Phenylalanine--tRNA ligase beta subunit (pheT) in Bacillus subtilis

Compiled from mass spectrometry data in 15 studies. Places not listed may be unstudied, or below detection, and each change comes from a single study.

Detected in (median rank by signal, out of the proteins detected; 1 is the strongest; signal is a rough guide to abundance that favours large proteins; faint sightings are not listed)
- pellicle biofilm; #130 of 2500 (1 study)
- cultured cells; #210 of 1600 (9 studies, middle half 130 to 320)
- spores; #210 of 1500 (2 studies, 150 to 280)
- spores and germinating cells; #290 of 1500 (1 study)

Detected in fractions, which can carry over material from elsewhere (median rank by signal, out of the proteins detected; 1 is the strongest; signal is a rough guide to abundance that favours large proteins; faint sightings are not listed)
- cultured cells, soluble fraction; #210 of 1700 (1 study)
- cultured cells, cytosol; #260 of 930 (2 studies, 230 to 280)

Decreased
- 60 min at 54 °C vs before heat shock, wild type — Bacillus subtilis cultures grown in LB medium at 37 °C — 1.5× (n=3)